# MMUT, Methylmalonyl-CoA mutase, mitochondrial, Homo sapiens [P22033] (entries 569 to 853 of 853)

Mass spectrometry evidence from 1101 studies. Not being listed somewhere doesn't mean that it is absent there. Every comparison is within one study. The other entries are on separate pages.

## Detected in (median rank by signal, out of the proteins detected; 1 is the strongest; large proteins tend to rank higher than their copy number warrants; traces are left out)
• HUVEC-CS cells — #2800 of 5900 (1 study)
• A2780 cells — #3100 of 7300 (3 studies, 2900 to 3500)
• Huh7 xenograft tumor (Homo sapiens with Mus musculus) — #2400 of 4400 (1 study)
• AMO-1 cells — #2600 of 5300 (1 study)
• BT40 cells — #2500 of 4600 (1 study)
• low-grade serous ovarian carcinoma cell lines — #2700 of 5500 (1 study)
• PLB-985 cells — #2800 of 5900 (1 study)
• femoral artery — #2200 of 3600 (1 study)
• SCaBER cells — #2700 of 5400 (1 study)
• CD34+ bone marrow cells — #2400 of 4100 (1 study)
• QBI-293 cells — #3100 of 7000 (1 study)
• C-28/I2 cells — #2300 of 3800 (1 study)
• SNU-C5 cells — #3300 of 8000 (1 study)
• kidney endothelial cells — #3400 of 8500 (1 study)
• NB4 cells — #2600 of 4900 (2 studies, 2500 to 2700)
• renal proximal tubular epithelial cells — #3200 of 7500 (1 study)
• T2 cells — #2600 of 4700 (1 study)
• aortic endothelial cells — #2900 of 6100 (2 studies, 2400 to 3500)
• urothelial cells (Homo sapiens with BK polyomavirus) — #3200 of 7500 (1 study)
• bronchoalveolar lavage fluid — #2500 of 4600 (1 study)
• cardiac endothelial cells — #3400 of 8400 (1 study)
• urothelial cells — #3300 of 7500 (1 study)
• aortic valve — #2300 of 3800 (1 study)
• SCC61 cells — #2200 of 3300 (1 study)
• T cells — #2500 of 4400 (5 studies, 2000 to 3400)
• melanoma — #3200 of 7300 (3 studies, 2100 to 3800)
• Flp-In 293 cells — #3300 of 7700 (1 study)
• brain microvascular endothelial cells — #2800 of 5300 (3 studies, 2400 to 3800)
• ME-1 cells — #2900 of 5800 (1 study)
• RPTEC/TERT1 cells — #2400 of 4000 (1 study)
• SD-1 cells — #2900 of 5700 (1 study)
• HPNE cells — #2700 of 4900 (1 study)
• MKL-1 cells (Homo sapiens with Merkel cell polyomavirus) — #2400 of 3900 (1 study)
• dermal lymphatic endothelial cells — #2600 of 4600 (1 study)
• A549 cells (Homo sapiens with Human adenovirus C serotype 5) — #2900 of 5600 (1 study)
• liver endothelial cells — #3500 of 8400 (1 study)
• Kasumi-1 cells — #2600 of 4500 (3 studies, 2500 to 3300)
• neuroblastoma cells — #2400 of 3800 (1 study)
• lung endothelial cells — #3600 of 8500 (1 study)
• colon cancer cells — #3000 of 6100 (1 study)
• bronchial epithelial cells — #2600 of 4600 (2 studies, 1700 to 3600)
• bile duct — #2700 of 4600 (1 study)
• NCI-H1975 cells — #3500 of 7900 (1 study)
• renal proximal tubular epithelial cells (Homo sapiens with BK polyomavirus) — #3400 of 7500 (1 study)
• blood outgrowth endothelial cells — #3600 of 8300 (1 study)
• Panc-1 cells — #3200 of 6600 (5 studies, 1100 to 3800)
• CCRF-CEM cells — #2400 of 3600 (1 study)
• BLM cells — #3500 of 7700 (1 study)
• BJ-5ta cells — #3200 of 6400 (1 study)
• ML-2 cells — #3000 of 5800 (1 study)
• brain endothelial cells — #3700 of 8500 (1 study)
• KG-1a cells — #3100 of 6000 (1 study)
• PEER cells — #2300 of 3400 (1 study)
• A-498 cells — #3500 of 7400 (1 study)
• kidney organoids — #2400 of 3400 (1 study)
• SIG-M5 cells — #3100 of 5800 (1 study)
• A375 cells — #3200 of 6300 (8 studies, middle half 2900 to 3500)
• intermediate monocytes — #2600 of 4100 (1 study)
• urinary bladder — #2800 of 4600 (1 study)
• Burkitt lymphoma tumor — #2900 of 4900 (1 study)
• HBEC3-KT cells — #2800 of 4600 (1 study)
• cardiac fibroblasts — #2600 of 3900 (1 study)
• H9 embryonic stem cells — #2800 of 4600 (1 study)
• IGROV1 cells — #3000 of 5200 (1 study)
• NIH:OVCAR-3 cells — #2900 of 4900 (1 study)
• A375R cells — #3100 of 5600 (1 study)
• JeKo-1 cells — #3100 of 5500 (1 study)
• coronary artery endothelial cells — #2900 of 4800 (1 study)
• AGS cells — #3100 of 5300 (3 studies, 2700 to 3300)
• A549-ACE2 cells (Homo sapiens with Severe acute respiratory syndrome-related coronavirus) — #2900 of 4800 (1 study)
• lung microvascular endothelial cells — #2900 of 4600 (1 study)
• naive pluripotent stem cells — #2800 of 4300 (1 study)
• NCI-H1568 cells — #3700 of 7200 (1 study)
• rectal cancer — #2800 of 4000 (1 study)
• SK-N-BE(2)-C cells — #3000 of 4700 (1 study)
• articular chondrocytes — #3800 of 7200 (1 study)
• OVCAR-8 cells — #3600 of 6300 (2 studies, 3200 to 4100)
• SK-MEL-147 cells — #4100 of 8000 (1 study)
• KURAMOCHI cells — #3300 of 5100 (1 study)
• bronchial epithelial cells (Homo sapiens with Severe acute respiratory syndrome-related coronavirus) — #3400 of 5400 (1 study)
• oral squamous cell carcinoma — #3100 of 4600 (1 study)
• OE33 cells — #3400 of 5500 (1 study)
• HCT-15 cells — #3600 of 5900 (2 studies, 2800 to 4300)
• EA.hy926 cells — #4100 of 7900 (2 studies, 3200 to 5000)
• NCI-H2030 cells — #3500 of 5600 (2 studies, 3300 to 3800)
• MelJuSo cells — #3900 of 6700 (1 study)
• interventricular septum — #3700 of 5400 (1 study)
• trophectoderm-like cells — #5100 of 8600 (1 study)

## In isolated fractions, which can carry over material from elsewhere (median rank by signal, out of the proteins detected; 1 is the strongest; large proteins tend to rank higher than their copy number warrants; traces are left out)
• liver, mitochondria — #37 of 480 (1 study)
• U2OS cells, mitochondria — #180 of 2100 (1 study)
• liver, low-speed pellet — #250 of 3600 (1 study)
• HepG2 cells, mitochondria — #180 of 1700 (1 study)
• K562 cells, mitochondria — #300 of 3100 (1 study)
• U2OS cells, mitochondrial membranes — #340 of 3600 (1 study)
• brain, sarkosyl-insoluble fraction — #300 of 2500 (1 study)
• angular gyrus, sarkosyl-insoluble fraction — #540 of 7500 (1 study)
• adipocytes, mitochondria — #300 of 2000 (1 study)
• DOK cells, migrasomes — #340 of 2300 (1 study)
• SH-SY5Y cells, mitochondria — #440 of 3000 (1 study)
• retinal pigment epithelium, mitochondria-enriched fraction — #530 of 4100 (1 study)
• foreskin fibroblasts, cytoplasm — #640 of 5900 (1 study)
• HEK293 cells, mitochondria — #510 of 3400 (5 studies, 350 to 1000)
• iPSC-derived cortical neurons, insoluble fraction — #500 of 3200 (1 study)
• liver, microsomes — #560 of 3800 (1 study)
• cerebral cortex, synaptoneurosomes — #700 of 5400 (1 study)
• MCF7 cells, membrane and organelle fraction — #410 of 1800 (1 study)
• HEK293F cells, microsomes — #580 of 3500 (1 study)
• liver, RIPA-soluble fraction — #470 of 2200 (1 study)
• HEK293T cells, mitochondria — #550 of 2800 (3 studies, 520 to 560)
• U2OS cells, mitochondria-enriched membranes — #660 of 3900 (1 study)
• K562 cells, mitochondria soluble fraction — #500 of 2200 (1 study)
• HAP1 cells, mitochondria — #580 of 2700 (1 study)
• PC-3 cells, membranes — #780 of 4600 (1 study)
• fibroblasts, organelles — #940 of 6700 (1 study)
• glioblastoma cells, mitochondria-associated membranes — #1000 of 7500 (1 study)
• fibroblasts, mitochondria — #600 of 2300 (1 study)
• fibroblasts, organelles (Homo sapiens with Murine respirovirus) — #1000 of 6700 (1 study)
• kidney organoids, cellular fraction — #830 of 4100 (1 study)
• HEK293F cells, cytoplasm — #1100 of 5700 (1 study)
• fibroblasts, nucleus — #1200 of 6600 (1 study)
• Huh7 cells, cytoplasm — #1100 of 5700 (1 study)
• 16HBE14o- cells, microvesicles — #940 of 3800 (1 study)
• metastatic melanoma tissue, extracellular vesicles — #1200 of 6000 (1 study)
• MDA-MB-231 cells, membranes — #1100 of 4300 (1 study)
• fibroblasts, nucleus (Homo sapiens with Murine respirovirus) — #1400 of 6600 (1 study)
• HEK293 cells, soluble fraction — #1100 of 4300 (1 study)
• spinal cord, synaptoneurosomes — #1300 of 5500 (1 study)
• engineered vascular tissue, soluble extract — #1600 of 8100 (1 study)
• BLaER1 cells, chromatin — #1200 of 4800 (1 study)
• engineered vascular tissue, ECM-enriched extract (guanidine) — #2100 of 7800 (1 study)

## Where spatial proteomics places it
• mitochondrion — U2OS cells, Flp-In 293 cells, MRC-5 cells, fibroblasts, HFFF2 cells, liver, HEK293 cells, SGBS adipocytes, THP-1 cells, iNeurons, iPSC-CMs, CFBE41o- cells, A549 cells

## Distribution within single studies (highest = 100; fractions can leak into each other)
• bone cancer cell lines 100, biliary tract cancer cell lines 82, prostate cancer cell lines 80, liver cancer cell lines 76, down to haematopoietic and lymphoid cancer cell lines 40
• HCC1419 cells 100, MDA-MB-157 cells 53, MCF7 cells 51, HCC1143 cells 48, down to BT-20 cells 33
• HCC2157 cells 100, MDA-MB-468 cells 62, SUM185PE cells 60, HCC1937 cells 57, down to BT-549 cells 40
• hepatocytes 100, Kupffer cells 10, hepatic stellate cells 2, liver sinusoidal endothelial cells 1
• SET-2 cells 100, HL-60 cells 86, OCI-AML2 cells 86, EOL-1 cells 80, down to U-937 cells 34
• TT cells 100, KYSE-270 cells 48, COR-L24 cells 44, SU.86.86 cells 30
• fractions of trophectoderm stem cells: nanovesicles 100, whole 26
• PLC/PRF/5 cells 100, HepG2 cells 96, Hep3B cells 79, PH5CH hepatocytes 63, down to HuH-6 cells 36
• A431 cells 100, MCF7 cells 65, Jurkat cells 64, SK-MEL-2 cells 55, down to NCI-H2030 cells 21
• HPAC cells 100, AsPC-1 cells 97, Panc 10.05 cells 76, MIA PaCa-2 cells 58, down to PANC-1 cells 28
• PLC/PRF/5 cells 100, HepG2 cells 96, Hep3B cells 79, PH5CH cells 63, down to Huh-6 cells 36
• GIN31 cells 100, GIN28 cells 67, GIN8 cells 51, astrocytes 42
• OVSAHO cells 100, CaOV3 cells 68, ES-2 cells 57, SK-OV-3 cells 34, down to KURAMOCHI cells 21
• fractions of neural stem cells: cytosol 100, whole 92, nucleus 37
• fractions of HEK293T cells: whole 100, REEP5-positive ER membrane vesicles 49, microsomes 32
• fractions of MDA-MB-231 cells: motile vesicles 100, blebbisomes 47, large extracellular vesicles 22, small extracellular vesicles 6

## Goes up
• conditioned medium of human adipocytes differentiated in culture from adipose-derived stem cells | HSL siRNA knockdown vs control GFP siRNA | 1.5-fold (n=8)
• human ASC/TERT1 adipose-derived mesenchymal stem cells carrying an empty vector | osteogenic induction for 14 days vs growth medium (day 0), mock control cells | 1.6-fold (n=3)
• human ASC/TERT1 adipose-derived mesenchymal stem cells carrying a control shRNA vector | osteogenic induction for 14 days vs growth medium (day 0), control shRNA cells | 2-fold (n=3)
• human bone marrow-derived mesenchymal stromal cells expanded in culture | adipogenic differentiation (14 days) vs undifferentiated | 2-fold (n=5)
• primary human coronary artery endothelial cells cultured for 7 days | 1% O2 vs 20% O2 for 7 days | 1.7-fold (n=5)
• 10-week cortical organoids differentiated from human induced pluripotent stem cells vs human induced pluripotent stem cells (UCLiOO017-A-1 line) | cortical organoids (IDMA medium) vs undifferentiated iPSCs | 2.1-fold (n=3)
• 10-week cortical organoids differentiated from human induced pluripotent stem cells vs human induced pluripotent stem cells (UCLiOO017-A-1 line) | cortical organoids (BrainPhys medium) vs undifferentiated iPSCs | 3.7-fold (n=3)
• cultured human cells | FBL knockdown vs scrambled control, 96 h | 1.4-fold (n=3)
• cultured human cells | STM METTL3 inhibitor vs DMSO | 1.3-fold (n=4)
• normal human dermal fibroblasts cultured in vitro | conversion into adipocyte-like cells vs non-converted fibroblasts | 1.8-fold (n=6)
• human neocortex-derived neuroepithelial stem cell cultures | 30 days of differentiation vs undifferentiated stem cells | 4.2-fold (n=3)
• human neocortex-derived neuroepithelial stem cell cultures | 60 days of differentiation vs undifferentiated stem cells | 3.9-fold (n=3)
• human neocortex-derived neuroepithelial stem cell cultures | 90 days of differentiation vs undifferentiated stem cells | 4.2-fold (n=3)
• human neocortex-derived neuroepithelial stem cell cultures | 120 days of differentiation vs undifferentiated stem cells | 3-fold (n=2)
• adipocytes differentiated in culture from stromal vascular fraction cells of human subcutaneous adipose tissue | rosiglitazone vs solvent control | 3.5-fold (n=7)
• human H1944 lung adenocarcinoma cells grown after hormone deprivation | hydrocortisone (2.75 µM, 48 h) vs vehicle | 1.6-fold (n=3)
• human hematopoietic stem cells cultured ex vivo | day 11 vs day 7 of culture | 3.3-fold (n=4)
• human HL-60 acute myeloid leukemia cells | venetoclax-azacitidine resistant subline vs parental | 1.9-fold (n=4)
• human HMC3 microglial cells | Torin2 (24 h) vs DMSO | 1.9-fold (n=3)
• proliferative early-passage human IMR90 lung fibroblasts | serum starvation (0.01% FBS, 1 day) vs complete medium | 1.9-fold (n=3)
• induced hepatocytes differentiated from human iPSCs in culture vs human induced pluripotent stem cells | induced hepatocytes vs iPSCs, both control | 1.8-fold (n=5)
• H9 human embryonic stem cells differentiating into induced neurons by NGN2 induction | day 2 vs day 0 of neuronal differentiation | 1.4-fold (n=2)
• H9 human embryonic stem cells differentiating into induced neurons by NGN2 induction | day 4 vs day 0 of neuronal differentiation | 1.5-fold (n=2)
• H9 human embryonic stem cells differentiating into induced neurons by NGN2 induction | day 6 vs day 0 of neuronal differentiation | 1.4-fold (n=2)
• H9 human embryonic stem cells differentiating into induced neurons by NGN2 induction | day 12 vs day 0 of neuronal differentiation | 1.4-fold (n=2)
• human iPSC-derived NGN2-induced glial-free excitatory neurons (igNeurons) differentiated from iPSCs | 9 days of differentiation vs undifferentiated iPSCs | 1.5-fold (n=3)
• human iPSC-derived NGN2-induced glial-free excitatory neurons (igNeurons) differentiated from iPSCs | day 40 neurons vs undifferentiated iPSCs | 2.1-fold (n=3)
• human iPSC-derived cells carrying doxycycline-inducible NGN2, cultured feeder-free | day 7 of neuronal induction vs undifferentiated iPSCs | 2-fold (n=3)
• human iPSC-derived cells carrying doxycycline-inducible NGN2, cultured feeder-free | day 14 of neuronal induction vs undifferentiated iPSCs | 2.4-fold (n=3)
• human induced pluripotent stem cells 201B7 vs human dermal fibroblasts HDF1388 in culture | iPSC 201B7 vs parental dermal fibroblasts | 1.7-fold (n=3)
• human iPSC-derived cardiomyocytes | day 60 vs day 5 of maturation, wild type | 2.5-fold (n=3)
• human induced pluripotent stem cells differentiated into keratinocytes in culture | day 17 of differentiation vs day 0 | 2.2-fold (n=5)
• human KOLF2.1J iPSCs differentiated into neurons in culture | day 3 of neuronal differentiation vs undifferentiated iPSCs | 1.6-fold (n=5)
• human KOLF2.1J iPSCs differentiated into neurons in culture | day 7 of neuronal differentiation vs undifferentiated iPSCs | 2-fold (n=5)
• human KOLF2.1J iPSCs differentiated into neurons in culture | day 10 of neuronal differentiation vs undifferentiated iPSCs | 2.1-fold (n=5)
• human KOLF2.1J iPSCs differentiated into neurons in culture | day 14 of neuronal differentiation vs undifferentiated iPSCs | 1.9-fold (n=5); this study has 2 more such comparisons
• human NGN3-inducible iPSC-derived neurons (NGN3m line) differentiated in culture | day 5 vs day 0 of doxycycline-induced NGN3 differentiation | 2.8-fold (n=3)
• human NGN3-inducible iPSC-derived neurons (NGN3m line) differentiated in culture | day 5 vs day 3 of doxycycline-induced NGN3 differentiation | 1.8-fold (n=3)
• human Ff-I01 iPSCs differentiated into hepatocyte-like cells in 2D culture | day 9 of differentiation vs day 0 iPSCs | 1.4-fold (n=3)
• human Ff-I01 iPSCs differentiated into hepatocyte-like cells in 2D culture | day 11 of differentiation vs day 0 iPSCs | 1.7-fold (n=3)
• human Ff-I01 iPSCs differentiated into hepatocyte-like cells in 2D culture | day 13 of differentiation vs day 0 iPSCs | 2.9-fold (n=3)
• human Ff-I01 iPSCs differentiated into hepatocyte-like cells in 2D culture | day 17 of differentiation vs day 0 iPSCs | 6.4-fold (n=2)
• human Ff-I01 iPSCs differentiated into hepatocyte-like cells in 2D culture | day 21 of differentiation vs day 0 iPSCs | 4.1-fold (n=3)
• human jejunal enteroids derived from adult stem cells | basal-out suspension culture vs Matrigel culture, both in differentiation medium for 6 days | 1.9-fold (n=4)
• human jejunal enteroids derived from adult stem cells | apical-out suspension culture vs Matrigel culture, both in differentiation medium for 6 days | 2.1-fold (n=4)
• fresh-frozen tumour tissue from patients with liver or bile duct cancers | hepatocellular carcinoma vs intrahepatic cholangiocarcinoma on normal liver | 4.7-fold (n=6)
• human LUHMES cells differentiated towards neurons in culture | day 15 of differentiation vs day 0, wild type | 2-fold (n=3)
• formalin-fixed paraffin-embedded non-small cell lung cancer tissue | lung adenocarcinoma vs squamous cell carcinoma | 1.7-fold (n=14)
• human MCF-7 breast cancer cells FACS-sorted from 3D spheroids | co-culture with neural progenitor cells vs spheroids alone | 1.9-fold (n=4)
• human MCF7 breast cancer cells | long-term estrogen-deprived (LTED) vs parental, both serum-starved and unstimulated | 1.5-fold (n=3)
• human MCF7 breast cancer cells | tamoxifen-resistant (TAMR) vs parental, both serum-starved and unstimulated | 1.8-fold (n=3)
• human MCF7 breast cancer cells | long-term estrogen-deprived (LTED) cells in their own estrogen-free medium vs parental cells in normal medium | 1.8-fold (n=3)
• human MCF7 breast cancer cells | tamoxifen-resistant (TAMR) cells with 4-hydroxytamoxifen vs parental cells in normal medium | 2.8-fold (n=3)
• human MCF7 breast cancer cells | long-term estrogen deprivation vs parental regular medium | 1.7-fold (n=3)
• human MDA-MB-231 breast cancer cells | palbociclib (7 days) vs DMSO, in serum-containing medium | 1.4-fold (n=2)
• human MDA-MB-231 triple-negative breast cancer cells | radioresistant vs parental (radiosensitive) | 3.3-fold (n=3)
• human MM.1S multiple myeloma cells | E14 (1 µM, 18 h) vs DMSO | 1.7-fold (n=4)
• primary human myotubes differentiated in culture from skeletal muscle myoblasts in serum-free medium | day 10 vs day 1 of differentiation, with IGF1 | 1.7-fold (n=4)
• 3D neural stem cell spheroids derived from human SBAD2 iPSCs by neural induction vs human SBAD2 induced pluripotent stem cells | day 21 neural stem cells vs day 0 iPSCs | 1.8-fold (n=5)
• human OMM2.5 uveal melanoma cells expressing Cas9 with a doxycycline-inducible CDS2 sgRNA | doxycycline-induced CDS2 knockout vs DMSO vehicle | 1.5-fold (n=3)
• human ReNcell neural stem cells differentiated into neurons | day 3 vs day 0 of neuronal induction, 2D culture | 1.6-fold (n=2)
• human ReNcell neural stem cells differentiated into neurons | day 8 vs day 0 of neuronal induction, 2D culture | 2.2-fold (n=2)
• human ReNcell neural stem cells differentiated into neurons | day 18 vs day 0 of neuronal induction, 2D culture | 2.3-fold (n=2)
• human ReNcell neural stem cells differentiated into neurons | day 3 vs day 0 of neuronal induction, 3D culture | 1.5-fold (n=2); this study has 2 more such comparisons
• human SH-SY5Y neuroblastoma cells | differentiation for 10 days vs undifferentiated, wild type | 2.3-fold (n=3)
• human SW620 colorectal adenocarcinoma cells vs human SW480 colorectal adenocarcinoma cells | SW620 vs SW480 cells | 1.5-fold (n=3)
• PMA-differentiated human THP-1 macrophages | MVA infection (12 h) vs mock-infected (12 h) | 1.3-fold (n=2)
• human naive pluripotent stem cells differentiated in 2D culture toward trophectoderm | 2% DMSO vs N2B27 medium without DMSO | 2-fold

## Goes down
• BRAF-inhibitor-resistant human A375R melanoma cells selected with PLX4032 | CR-1-31-B (10 nM, 36 h) vs DMSO | 1.7-fold (n=4)
• primary B cells isolated from human peripheral blood and cultured | EBV infection (2 days) vs uninfected | 1.4-fold (n=3)
• primary B cells isolated from human peripheral blood and cultured | EBV infection (4 days) vs uninfected | 1.4-fold (n=3)
• primary B cells isolated from human peripheral blood and cultured | EBV infection (7 days) vs uninfected | 1.6-fold (n=3)
• primary B cells isolated from human peripheral blood and cultured | EBV infection (14 days) vs uninfected | 1.5-fold (n=3)
• human Calu-3 cells | SARS-CoV-2 infection (24 h) vs mock | 1.3-fold (n=3)
• colorectal carcinoma tissue vs colorectal adenoma tissue | colorectal cancer vs adenoma | 1.5-fold (n=30)
• colorectal adenocarcinoma tissue of colorectal cancer patients vs colonic mucosa of colorectal cancer patients | colorectal adenocarcinoma vs matched benign colonic mucosa | 1.6-fold (n=15)
• human DU145 prostate cancer cells | GC7 vs untreated | 4.6-fold (n=3)
• esophageal epithelial biopsies from adults | eosinophilic esophagitis vs healthy control | 2.1-fold (n=10)
• frontal cortex tissue homogenates from human donors | cerebral amyloid angiopathy vs non-demented controls (Braak 0-3) | 1.6-fold (n=5)
• human HAP1 cells | NAA35 knockout vs wild type | 4.4-fold (n=4)
• human HCT116 colorectal carcinoma cells | auranofin vs untreated control | 2-fold (n=3)
• mitochondria isolated from human HEK293 cells | GTPBP8 knockout vs wild type | 1.8-fold (n=3)
• human HEK cells with inducible His-tagged SPG7 | doxycycline-induced SPG7 E409Q vs uninduced (DMSO) | 1.6-fold (n=5)
• human HEK293T cells | MLN4924 vs DMSO in cysteine-free medium | 2.2-fold (n=4)
• hepatic progenitor cells (day 9 of differentiation) derived from human embryonic stem cells | HNF4A DNA-binding domain deletion vs wild type, at day 9 | 2.3-fold (n=4)
• immature hepatocytes (day 16 of differentiation) derived from human embryonic stem cells | HNF4A DNA-binding domain deletion vs wild type, at day 16 | 4.2-fold (n=4)
• human HFFF-TERT telomerase-immortalised foreskin fibroblasts | MVA infection (12 h) vs mock-infected | 1.4-fold (n=2)
• human HFFF-TERT telomerase-immortalised foreskin fibroblasts | MVA infection (18 h) vs mock-infected | 1.7-fold (n=2)
• human HFFF-TERT telomerase-immortalised foreskin fibroblasts | MVA infection with cytosine arabinoside (18 h) vs mock-infected | 1.3-fold (n=2)
• intestinal biopsies (ileum or colon) from newly diagnosed, treatment-naive patients and healthy controls | Crohn's disease vs healthy control | 1.6-fold (n=67)
• human Ff-I01 iPSCs differentiated into hepatocyte-like cells in 2D culture | day 4 of differentiation vs day 0 iPSCs | 1.4-fold (n=2)
• human JeKo-1 mantle cell lymphoma cells with CRISPR activation | CTL019 CAR-T cells (3 days) vs no CAR-T cells, non-targeting control | 1.6-fold (n=3)
• human K029A melanoma cells | chronic BRAF-inhibitor resistant vs parental, both DMSO-treated | 2.8-fold (n=3)
• lysosomes isolated by Lyso-IP from human K562 CRISPRi cells (total lysosomal extract) | MYLIP knockdown vs non-targeting control | 1.5-fold (n=3)
• adjacent non-tumour kidney tissue from patients with chromophobe renal cell carcinoma | chromophobe renal cell carcinoma tumour vs adjacent healthy kidney tissue | 2.2-fold (n=10)
• liver tissue from patients with hepatocellular carcinoma | hepatocellular carcinoma tumor vs adjacent non-tumor tissue | 3.1-fold (n=124)
• liver tissue of hepatocellular carcinoma patients | hepatocellular carcinoma tumor vs matched adjacent non-tumor tissue | 4.1-fold (n=8)
• formalin-fixed paraffin-embedded liver tissue from patients with hepatocellular carcinoma | lymphocyte-rich hepatocellular carcinoma vs adjacent normal tissue | 2-fold (n=13)
• immune cell-depleted cell pellets (tumor, hepatocyte and stromal cells) from liver tissue of patients with hepatocellular carcinoma | hepatocellular carcinoma tumor vs adjacent non-tumorous liver | 2.3-fold (n=29)
• RIPA-soluble protein fraction of human liver tissue | severe alcohol-related hepatitis vs healthy liver | 2.5-fold (n=11)
• RIPA-soluble protein fraction of human liver tissue | severe alcohol-related hepatitis vs alcohol-related cirrhosis | 1.8-fold (n=12)
• liver biopsies from adults | hepatocellular carcinoma vs healthy liver | 4-fold (n=3)
• human MCF-7 breast cancer cells | FGF2 (24 h) vs control | 1.5-fold (n=3)
• human MDA-MB-231 breast cancer cells | Melbourne Medium vs conventional DMEM, both in 2D culture | 1.8-fold (n=4)
• human MDA-MB-231 triple-negative breast cancer cells | TR-57 (150 nM, 48 h) vs DMSO vehicle | 2.9-fold (n=11)
• WHO grade I meningioma tumour tissue from patients | formalin-fixed paraffin-embedded vs fresh frozen preservation | 2.5-fold (n=8)
• human MKL-1 Merkel cell carcinoma cells | TA shRNA knockdown vs wild type (10 days) | 2.2-fold (n=3)
• formalin-fixed paraffin-embedded pancreas tissue from people | acinar cell carcinoma vs normal | 1.7-fold (n=9)
• formalin-fixed paraffin-embedded pancreas tissue from people | pancreatoblastoma vs normal | 1.9-fold (n=9)
• formalin-fixed paraffin-embedded pancreas tissue from people | pancreatic ductal adenocarcinoma vs normal | 2.1-fold (n=9)
• human PC3 prostate cancer cells vs human RWPE-1 benign prostate epithelial cells | PC3 prostate cancer cells vs benign RWPE-1 cells, both in MEM | 3.1-fold (n=3)
• human RPE1 cells arrested in G1 with palbociclib | palbociclib alone (enlarged) vs palbociclib plus Torin1 for 6 days | 1.6-fold (n=3)
• human SUM159 breast cancer cells | MZ1-resistant vs parental | 1.6-fold (n=4)
• human SW620 colorectal cancer cells | oxaliplatin vs untreated, both with OGT knockdown | quantified only in siOGT (n=3)
• human U937 promonocytic cells | DON vs untreated | 1.4-fold (n=3)
• human U937 promonocytic cells | DON plus prostratin vs untreated | 1.4-fold (n=3)
• human WaGa Merkel cell carcinoma cells | TA shRNA knockdown vs wild type (10 days) | 3.1-fold (n=3)

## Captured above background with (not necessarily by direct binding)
• anti-p62 immunoprecipitates from human A549 cells vs IgG control immunoprecipitates from human A549 cells | p62 pull-down vs IgG control, untreated cells | 52-fold (n=4)
• antibody-guided proximity-labeling pull-downs from human HEK293T cells | anti-SSBP1 antibody vs control IgG | 5.1-fold (n=3)
• antibody-guided proximity-labeling pull-downs from human HEK293T cells | anti-TOMM20 antibody vs control IgG | 5.2-fold (n=3)

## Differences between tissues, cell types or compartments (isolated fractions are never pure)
• Homo sapiens | primary adipocytes vs stromal vascular fraction | 1.9-fold higher (n=7)
• extracellular vesicles isolated by density gradient from postmortem brain tissue of individuals with Alzheimer's disease | density fraction 7 (mitochondria-enriched EVs) vs fraction 4 (endo-lysosomal-enriched EVs) | 2.8-fold higher (n=8)
• Homo sapiens CD4+ T cells | membrane/organelle fraction vs cytosol, resting cells | 5.1-fold higher (n=3)
• Homo sapiens | cultured fibroblasts vs cultured keratinocytes | 3-fold lower (n=5)
• Homo sapiens HEK293F cells | nuclear fraction vs cytoplasmic fraction | 9.2-fold lower (n=4)
• human HEK293T cells expressing cleavable epitope-tagged REEP5 | microsomes vs cell lysate | 3.2-fold lower (n=3)
• Homo sapiens | hepatic stellate cells vs hepatocytes | 44-fold lower (n=3)
• Homo sapiens | HepG2 cells vs PH5CH hepatocytes | 1.5-fold higher (n=3)
• Homo sapiens | HT-29 cells vs iPSCs | 1.5-fold higher (n=3)
• Homo sapiens | KURAMOCHI vs OVSAHO cells | 4.3-fold lower (n=6)
• Homo sapiens | KURAMOCHI vs CAOV3 cells | 2.9-fold lower (n=6)
• Homo sapiens | liver sinusoidal endothelial cells vs hepatocytes | 93-fold lower (n=3)
• extracellular vesicles from human MDA-MB-231 breast cancer cells | MoVes vs small EVs | 17-fold higher (n=3)
• human neural stem cells | nucleus vs whole cell input | 2.6-fold lower (n=4)
• human neural stem cells | nucleus vs cytosol | 2.8-fold lower (n=4)
• Homo sapiens | stroma vs tumor epithelium | 2-fold lower (n=15)
• Homo sapiens | SCC-25 cells vs HSC-6 cells | 1.8-fold higher (n=3)

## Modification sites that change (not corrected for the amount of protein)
• K212 acetylation (P22033): human JJN3 multiple myeloma cells | KANSL2 knockout vs wild type | 1.4-fold lower (n=4)